== l(3)80Fj, Lethal (3) 80Fj, isoform A in Drosophila melanogaster ==

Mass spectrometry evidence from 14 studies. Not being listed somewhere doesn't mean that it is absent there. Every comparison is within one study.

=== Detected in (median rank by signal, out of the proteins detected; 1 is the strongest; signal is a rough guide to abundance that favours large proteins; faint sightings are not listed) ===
  prepupa  no. 930 of 6900 (1 study)
  embryo  no. 480 of 1600 (1 study)
  testis  no. 940 of 5700 (1 study)
  head  no. 950 of 5100 (2 studies, 640 to 1300)
  whole body  no. 970 of 4300 (2 studies, 180 to 1800)
  midgut  no. 790 of 2400 (1 study)
  larva  no. 1300 of 5100 (2 studies, 1200 to 1400)
  flight muscle  no. 1100 of 2200 (1 study)

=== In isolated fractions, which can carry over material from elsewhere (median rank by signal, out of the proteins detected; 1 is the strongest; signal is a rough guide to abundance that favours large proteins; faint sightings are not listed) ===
  Kc167 cells, nucleus  no. 1000 of 3600 (1 study)
  L2-4 cells, soluble nuclear extract  no. 1100 of 3800 (1 study)

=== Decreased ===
  lgl mutant vs wild type, at 6 h [intestines of adult Drosophila melanogaster]: 1.9× (n=3)

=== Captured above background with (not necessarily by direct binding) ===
  NTAP-Ph pull-down vs mock pull-down [anti-protein A pull-downs from cryo-milled Drosophila melanogaster embryos]: 2.2× (n=3)
  detour:GFP pull-down vs GFP alone [anti-GFP pull-downs from Drosophila S2 cells vs anti-GFP pull-downs from Drosophila S2 cells expressing GFP]: 10× (n=3)